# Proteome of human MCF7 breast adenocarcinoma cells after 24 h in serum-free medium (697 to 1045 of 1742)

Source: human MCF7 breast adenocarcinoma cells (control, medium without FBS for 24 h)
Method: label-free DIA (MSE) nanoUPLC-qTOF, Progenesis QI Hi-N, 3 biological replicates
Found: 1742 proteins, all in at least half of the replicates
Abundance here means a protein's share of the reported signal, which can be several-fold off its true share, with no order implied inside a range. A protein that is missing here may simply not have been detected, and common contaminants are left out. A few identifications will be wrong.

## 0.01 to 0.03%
Phospholipid-transporting ATPase ABCA7 (ABCA7); ATP-binding cassette sub-family F member 1 (ABCF1); sn-1-specific diacylglycerol lipase ABHD11 (ABHD11); Complex I assembly factor ACAD9, mitochondrial (ACAD9); Very long-chain specific acyl-CoA dehydrogenase, mitochondrial (ACADVL); Acetyl-CoA acetyltransferase, cytosolic (ACAT2); Aconitate hydratase, mitochondrial (ACO2); Alpha-centractin (ACTR1A); Acireductone dioxygenase (ADI1); Adenosine kinase (ADK); Neuroblast differentiation-associated protein AHNAK (AHNAK); Adenylate kinase isoenzyme 1 (AK1); Adenylate kinase 2, mitochondrial (AK2); Aldo-keto reductase family 1 member A1 (AKR1A1); 1,5-anhydro-D-fructose reductase (AKR1E2); Ankyrin repeat domain-containing protein 18A (ANKRD18A/ANKRD18B); Acidic leucine-rich nuclear phosphoprotein 32 family member B (ANP32B); Acidic leucine-rich nuclear phosphoprotein 32 family member E (ANP32E); Annexin A1 (ANXA1); Annexin A3 (ANXA3); AP-1 complex subunit gamma-1 (AP1G1); AP-1 complex subunit sigma-1A (AP1S1); AP-2 complex subunit alpha-1 (AP2A1); AP-2 complex subunit sigma (AP2S1); Rho GTPase-activating protein 1 (ARHGAP1); ADP-ribosylation factor-like protein 3 (ARL3); Actin-related protein 2/3 complex subunit 2 (ARPC2); Splicing regulator ARVCF (ARVCF); Aspartyl/asparaginyl beta-hydroxylase (ASPH); Argininosuccinate synthase (ASS1).
Sodium/potassium-transporting ATPase subunit alpha-4 (ATP1A4); Sarcoplasmic/endoplasmic reticulum calcium ATPase 2 (ATP2A2); ATP synthase F(1) complex subunit gamma, mitochondrial (ATP5F1C); ATP synthase F(0) complex subunit e, mitochondrial (ATP5ME); ATP synthase peripheral stalk subunit b, mitochondrial (ATP5PB); V-type proton ATPase catalytic subunit A (ATP6V1A); Bromodomain adjacent to zinc finger domain protein 1A (BAZ1A); Baculoviral IAP repeat-containing protein 2 (BIRC2); BMP-binding endothelial regulator protein (BMPER); BSD domain-containing protein 1 (BSDC1); Complement C2 (C2); CASP8-associated protein 2 (CASP8AP2); Calpastatin (CAST); Coiled-coil domain-containing protein 180 (CCDC180); PAT complex subunit CCDC47 (CCDC47); CDP-diacylglycerol--inositol 3-phosphatidyltransferase (CDIPT); Protein CDV3 homolog (CDV3); Centrosomal protein of 164 kDa (CEP164); MICOS complex subunit MIC19 (CHCHD3); Chromodomain-helicase-DNA-binding protein 5 (CHD5); Protein cholesin (CHLSN); Cytoskeleton-associated protein 4 (CKAP4); Cytoskeleton-associated protein 5 (CKAP5); Polyribonucleotide 5'-hydroxyl-kinase Clp1 (CLP1); UMP-CMP kinase (CMPK1); Cytosolic non-specific dipeptidase (CNDP2); Contactin-4 (CNTN4); Contactin-associated protein-like 4 (CNTNAP4); Conserved oligomeric Golgi complex subunit 1 (COG1); Coatomer subunit epsilon (COPE).
Coatomer subunit gamma-1 (COPG1); Cytochrome c oxidase subunit 4 isoform 1, mitochondrial (COX4I1); Cytochrome c oxidase subunit 6B1 (COX6B1); Carnitine O-palmitoyltransferase 1, liver isoform (CPT1A); Rootletin (CROCC); Catenin alpha-2 (CTNNA2); Cullin-4B (CUL4B); CWF19-like protein 2 (CWF19L2); Cytochrome b5 (CYB5A); Cytochrome c1, heme protein, mitochondrial (CYC1); CYFIP-related Rac1 interactor B (CYRIB); Drebrin-like protein (DBNL); Serine/threonine-protein kinase DCLK2 (DCLK2); Probable ATP-dependent RNA helicase DDX46 (DDX46); Probable ATP-dependent RNA helicase DDX52 (DDX52); Probable ATP-dependent RNA helicase DDX6 (DDX6); Differentially expressed in FDCP 6 homolog (DEF6); ATP-dependent RNA helicase DHX8 (DHX8); DnaJ homolog subfamily A member 2 (DNAJA2); DnaJ homolog subfamily B member 1 (DNAJB1); DnaJ homolog subfamily B member 11 (DNAJB11); Dynamin-1 (DNM1); Aspartyl aminopeptidase (DNPEP); Dedicator of cytokinesis protein 2 (DOCK2); Dedicator of cytokinesis protein 7 (DOCK7); Protein dpy-30 homolog (DPY30); Enoyl-CoA delta isomerase 1, mitochondrial (ECI1); EF-hand calcium-binding domain-containing protein 8 (EFCAB8); Eukaryotic translation initiation factor 1 (EIF1); Eukaryotic translation initiation factor 2A (EIF2A).
Translation initiation factor eIF2B subunit alpha (EIF2B1); Eukaryotic translation initiation factor 2 subunit 2 (EIF2S2); Eukaryotic translation initiation factor 3 subunit A (EIF3A); Eukaryotic translation initiation factor 3 subunit D (EIF3D); Eukaryotic translation initiation factor 3 subunit L (EIF3L); Eukaryotic translation initiation factor 4 gamma 3 (EIF4G3); Gamma-enolase (ENO2); Epithelial cell adhesion molecule (EPCAM); Ephrin type-B receptor 3 (EPHB3); Bifunctional glutamate/proline--tRNA ligase (EPRS1); Epidermal growth factor receptor substrate 15-like 1 (EPS15L1); DNA excision repair protein ERCC-6-like (ERCC6L); Exophilin-5 (EXPH5); FAS-associated factor 2 (FAF2); Flap endonuclease 1 (FEN1); Peptidyl-prolyl cis-trans isomerase FKBP3 (FKBP3); RNA-binding protein FXR1 (FXR1); Cyclin-G-associated kinase (GAK); GTPase-activating protein and VPS9 domain-containing protein 1 (GAPVD1); Trifunctional purine biosynthetic protein adenosine-3 (GART); Glutamine--fructose-6-phosphate aminotransferase [isomerizing] 1 (GFPT1); Alpha-galactosidase A (GLA); Glyoxalase domain-containing protein 4 (GLOD4); Glutaredoxin-3 (GLRX3); Guanine nucleotide-binding protein G(s) subunit alpha isoforms XLas (GNAS); Guanine nucleotide-binding protein G(I)/G(S)/G(T) subunit beta-1 (GNB1); Glucosamine 6-phosphate N-acetyltransferase (GNPNAT1); N-acetylglucosamine-6-sulfatase (GNS); Golgin subfamily A member 6-like protein 1 (GOLGA6L1/GOLGA6L22/GOLGA6L6); Golgi reassembly-stacking protein 2 (GORASP2).
Glycerol-3-phosphate dehydrogenase 1-like protein (GPD1L); Hydroxyacyl-coenzyme A dehydrogenase, mitochondrial (HADH); Histone acetyltransferase type B catalytic subunit (HAT1); HAUS augmin-like complex subunit 4 (HAUS4); Histone deacetylase 2 (HDAC2); HEAT repeat-containing protein 1 (HEATR1); Hepatocyte growth factor-regulated tyrosine kinase substrate (HGS); 3-hydroxyisobutyrate dehydrogenase, mitochondrial (HIBADH); Adenosine 5'-monophosphoramidase HINT2 (HINT2); Hexokinase-3 (HK3); Heterogeneous nuclear ribonucleoprotein C-like 3 (HNRNPCL3/HNRNPCL4/HNRNPCL1/…); Heterogeneous nuclear ribonucleoprotein U-like protein 1 (HNRNPUL1); Heterogeneous nuclear ribonucleoprotein U-like protein 2 (HNRNPUL2); Heterochromatin protein 1-binding protein 3 (HP1BP3); Hydroxysteroid dehydrogenase-like protein 2 (HSDL2); Isoleucine--tRNA ligase, cytoplasmic (IARS1); Insulin-like growth factor 1 receptor (IGF1R); Inosine-5'-monophosphate dehydrogenase 2 (IMPDH2); Inverted formin-2 (INF2); Importin-7 (IPO7); Integrin beta-1 (ITGB1); Janus kinase and microtubule-interacting protein 3 (JAKMIP3); Protein Jumonji (JARID2); Jupiter microtubule associated homolog 2 (JPT2); Kalirin (KALRN); Lysine-specific demethylase 5A (KDM5A); KH domain-containing, RNA-binding, signal transduction-associated protein 1 (KHDRBS1); Sickle tail protein homolog (KIAA1217); Kinesin-like protein KIF16B (KIF16B); Kinesin-1 heavy chain (KIF5B).
Kelch-like protein 13 (KLHL13/KLHL9); Plasma kallikrein (KLKB1); Kynureninase (KYNU); Lysosome-associated membrane glycoprotein 1 (LAMP1); Leucine--tRNA ligase, cytoplasmic (LARS1); L-lactate dehydrogenase A-like 6B (LDHAL6B); Mitochondrial proton/calcium exchanger protein (LETM1); Leucine-rich repeat and fibronectin type-III domain-containing protein 3 (LRFN3); Leucine-rich PPR motif-containing protein, mitochondrial (LRPPRC); Leucine-rich repeat-containing protein 27 (LRRC27); Leucine-rich repeat-containing protein 41 (LRRC41); U6 snRNA-associated Sm-like protein LSm2 (LSM2); Lanosterol synthase (LSS); Microtubule-associated protein RP/EB family member 1 (MAPRE1); DNA replication licensing factor MCM4 (MCM4); NADP-dependent malic enzyme (ME1); Mediator of RNA polymerase II transcription subunit 24 (MED24); LRP chaperone MESD (MESD); mRNA turnover protein 4 homolog (MRTO4); DNA mismatch repair protein Msh2 (MSH2); Moesin (MSN); Mitochondrial carrier homolog 2 (MTCH2); Microtubule cross-linking factor 2 (MTCL2); Myosin-11 (MYH11); Myosin-14 (MYH14); Myosin-7B (MYH7B); Unconventional myosin-XVIIIa (MYO18A); Unconventional myosin-Ib (MYO1B); Myosin-IIIa (MYO3A); Unconventional myosin-VI (MYO6).
N-acetyl-D-glucosamine kinase (NAGK); Neuron navigator 3 (NAV3); Nuclear receptor coactivator 4 (NCOA4); Ubiquitin-like protein NEDD8 (NEDD8); Omega-amidase NIT2 (NIT2); NK-tumor recognition protein (NKTR); 60S ribosomal export protein NMD3 (NMD3); Nucleolar MIF4G domain-containing protein 1 (NOM1); Nucleolar protein 56 (NOP56); Nucleolar protein 58 (NOP58); Puromycin-sensitive aminopeptidase (NPEPPS); Cytosolic purine 5'-nucleotidase (NT5C2); Cleavage and polyadenylation specificity factor subunit 5 (NUDT21); Nuclear mitotic apparatus protein 1 (NUMA1); 2-oxoglutarate dehydrogenase complex component E1 (OGDH); Dynamin-like GTPase OPA1, mitochondrial (OPA1); Platelet-activating factor acetylhydrolase IB subunit alpha1 (PAFAH1B3); Serine/threonine-protein kinase PAK 2 (PAK2); Poly [ADP-ribose] polymerase 1 (PARP1); Protein mono-ADP-ribosyltransferase PARP11 (PARP11); Protein mono-ADP-ribosyltransferase PARP14 (PARP14); Protein mono-ADP-ribosyltransferase PARP8 (PARP8); PAS domain-containing serine/threonine-protein kinase (PASK); Pre-mRNA cleavage complex 2 protein Pcf11 (PCF11); Phosphoenolpyruvate carboxykinase [GTP], mitochondrial (PCK2); Programmed cell death protein 6 (PDCD6); Phosducin-like protein 3 (PDCL3); Pyruvate dehydrogenase E1 component subunit alpha, somatic form, mitochondrial (PDHA1); Peroxisomal ATPase PEX1 (PEX1); ATP-dependent 6-phosphofructokinase, muscle type (PFKM).
Phosphopentomutase (PGM2); PHD finger-like domain-containing protein 5A (PHF5A); 14 kDa phosphohistidine phosphatase (PHPT1); Putative phosphatidylinositol 4-kinase alpha-like protein P2 (PI4KAP2); Pirin (PIR); Perilipin-3 (PLIN3); Plexin-B2 (PLXNB2); Liprin-beta-2 (PPFIBP2); Peptidyl-prolyl cis-trans isomerase-like 1 (PPIL1); Serine/threonine-protein phosphatase PP1-beta catalytic subunit (PPP1CB); Serine/threonine-protein phosphatase 2A 55 kDa regulatory subunit B alpha isoform (PPP2R2A/PPP2R2D/PPP2R2B); Serine/threonine-protein phosphatase 6 regulatory subunit 3 (PPP6R3); Protein arginine N-methyltransferase 5 (PRMT5); Pre-mRNA-processing factor 19 (PRPF19); Pre-mRNA-processing-splicing factor 8 (PRPF8); Protein PRR14L (PRR14L); Protein PRRC2B (PRRC2B); Proteasome subunit alpha type-2 (PSMA2); Proteasome subunit alpha type-3 (PSMA3); 26S proteasome non-ATPase regulatory subunit 12 (PSMD12); 26S proteasome non-ATPase regulatory subunit 13 (PSMD13); 26S proteasome non-ATPase regulatory subunit 14 (PSMD14); 26S proteasome non-ATPase regulatory subunit 4 (PSMD4); 26S proteasome non-ATPase regulatory subunit 7 (PSMD7); 26S proteasome non-ATPase regulatory subunit 8 (PSMD8); Proteasome activator complex subunit 3 (PSME3); Peptidyl-tRNA hydrolase 2, mitochondrial (PTRH2); Apoptosis-associated speck-like protein containing a CARD (PYCARD); Glycogen phosphorylase, brain form (PYGB); Partner of Y14 and mago (PYM1).
Glutamine--tRNA ligase (QARS1); Ras-related protein Rab-10 (RAB10); Ras-related protein Rab-21 (RAB21); Ras-related protein Rab-6A (RAB6A/RAB6B); Double-strand-break repair protein rad21 homolog (RAD21); Ras-related protein Ral-B (RALB); Ran-binding protein 6 (RANBP6); RB1-inducible coiled-coil protein 1 (RB1CC1); Histone-binding protein RBBP4 (RBBP4); Histone-binding protein RBBP7 (RBBP7); Regulator of chromosome condensation (RCC1); Protein RCC2 (RCC2); Regulator of G-protein signaling 3 (RGS3); Transforming protein RhoA (RHOA/RHOC); Roundabout homolog 1 (ROBO1); Replication protein A 14 kDa subunit (RPA3); Large ribosomal subunit protein eL21 (RPL21); Ribosomal protein S6 kinase beta-2 (RPS6KB2); Ribosomal protein S6 kinase delta-1 (RPS6KC1); Ras-responsive element-binding protein 1 (RREB1); Ribosomal L1 domain-containing protein 1 (RSL1D1); RNA transcription, translation and transport factor protein (RTRAF); Small COPII coat GTPase SAR1A (SAR1A); Small COPII coat GTPase SAR1B (SAR1B); SAP domain-containing ribonucleoprotein (SARNP); Secretory carrier-associated membrane protein 3 (SCAMP3); Sodium channel protein type 2 subunit alpha (SCN2A); Sterol carrier protein 2 (SCP2); Secernin-1 (SCRN1); Protein transport protein Sec23B (SEC23B).
Protein transport protein Sec24C (SEC24C); Protein transport protein Sec61 subunit gamma (SEC61G); Methanethiol oxidase (SELENBP1); Septin-9 (SEPTIN9); Serpin B6 (SERPINB6); Splicing factor 3A subunit 3 (SF3A3); Splicing factor 3B subunit 2 (SF3B2); Sideroflexin-2 (SFXN2); Endophilin-B2 (SH3GLB2); SH3 domain and tetratricopeptide repeat-containing protein 1 (SH3TC1); Solute carrier family 12 member 1 (SLC12A1); Solute carrier family 12 member 2 (SLC12A2); Electrogenic aspartate/glutamate antiporter SLC25A13, mitochondrial (SLC25A13); Sodium-driven chloride bicarbonate exchanger (SLC4A10); SWI/SNF-related matrix-associated actin-dependent regulator of chromatin subfamily A member 2 (SMARCA2); SWI/SNF-related matrix-associated actin-dependent regulator of chromatin subfamily A member 5 (SMARCA5); Spermine synthase (SMS); U5 small nuclear ribonucleoprotein 200 kDa helicase (SNRNP200); U2 small nuclear ribonucleoprotein A' (SNRPA1); U2 small nuclear ribonucleoprotein B'' (SNRPB2); Small nuclear ribonucleoprotein-associated protein N (SNRPN/SNRPB); Sorting nexin-5 (SNX5); Superoxide dismutase [Cu-Zn] (SOD1); VPS10 domain-containing receptor SorCS3 (SORCS3); Cytospin-A (SPECC1L); Sperm flagellar protein 2 (SPEF2); Sequestosome-1 (SQSTM1); Spermidine synthase (SRM); Signal recognition particle subunit SRP72 (SRP72); Signal recognition particle receptor subunit alpha (SRPRA).
Serine/arginine-rich splicing factor 10 (SRSF10); Serine/arginine-rich splicing factor 9 (SRSF9); Stomatin-like protein 2, mitochondrial (STOML2); Dolichyl-diphosphooligosaccharide--protein glycosyltransferase subunit STT3A (STT3A); Dolichyl-diphosphooligosaccharide--protein glycosyltransferase subunit STT3B (STT3B); Succinate--CoA ligase [ADP-forming] subunit beta, mitochondrial (SUCLA2); Protein SGT1 homolog (SUGT1); FACT complex subunit SPT16 (SUPT16H); TATA-binding protein-associated factor 2N (TAF15); Transcription initiation factor TFIID subunit 2 (TAF2); Threonine--tRNA ligase 1, cytoplasmic (TARS1); Transcription elongation factor A protein 1 (TCEA1); Protein TFG (TFG); Transferrin receptor protein 1 (TFRC); tRNA (32-2'-O)-methyltransferase regulator THADA (THADA); Thyroid hormone receptor-associated protein 3 (THRAP3); Transmembrane 9 superfamily member 3 (TM9SF3); Transmembrane emp24 domain-containing protein 3 (TMED3); Transmembrane emp24 domain-containing protein 7 (TMED7); Transmembrane protein 131-like (TMEM131L); Thioredoxin-related transmembrane protein 1 (TMX1); Mitochondrial import receptor subunit TOM22 homolog (TOMM22); DNA topoisomerase 1 (TOP1); DNA topoisomerase 2-alpha (TOP2A); DNA topoisomerase 2-beta (TOP2B); TP53-binding protein 1 (TP53BP1); Heat shock protein 75 kDa, mitochondrial (TRAP1); E3 ubiquitin/ISG15 ligase TRIM25 (TRIM25); E3 ubiquitin-protein ligase TRIM33 (TRIM33); Tubulin beta-1 chain (TUBB1).
SUMO-activating enzyme subunit 2 (UBA2); Ubiquitin-conjugating enzyme E2 D3 (UBE2D3/UBE2D2); SUMO-conjugating enzyme UBC9 (UBE2I); Ubiquitin-conjugating enzyme E2 variant 2 (UBE2V2); Ubiquitin carboxyl-terminal hydrolase isozyme L3 (UCHL3); UDP-glucose:glycoprotein glucosyltransferase 1 (UGGT1); Protein unc-13 homolog A (UNC13A); Protein unc-45 homolog A (UNC45A); Ubiquitin carboxyl-terminal hydrolase 7 (USP7); Vesicle-associated membrane protein-associated protein A (VAPA); Vasodilator-stimulated phosphoprotein (VASP); Proto-oncogene vav (VAV1); Protein virilizer homolog (VIRMA); Vacuole membrane protein 1 (VMP1); von Willebrand factor A domain-containing protein 5B2 (VWA5B2); WD repeat-containing protein 97 (WDR97); Protein ZAR1-like (ZAR1L); Zinc finger protein 813 (ZNF813); Zinc finger and SCAN domain-containing protein 2 (ZSCAN2).